NP_001230836.1, heat shock cognate 71 kDa protein, Sus scrofa

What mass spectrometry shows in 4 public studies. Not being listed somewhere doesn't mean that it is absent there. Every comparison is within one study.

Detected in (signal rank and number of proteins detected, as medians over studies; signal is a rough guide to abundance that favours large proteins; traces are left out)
  muscle satellite cells  rank 30 of 2700 (1 study)
  skeletal muscle (upper arm)  rank 52 of 1600 (1 study)
  maxillary alveolar bone  rank 27 of 430 (1 study)
  skeletal muscle (thigh)  rank 56 of 1700 (1 study)
  mandibular alveolar bone  rank 29 of 400 (1 study)
  skeletal muscle  rank 63 of 1800 (2 studies, 60 to 66)
  heart  rank 64 of 1300 (2 studies, 38 to 90)
  triceps brachii muscle  rank 59 of 950 (1 study)
  biceps femoris muscle  rank 67 of 910 (1 study)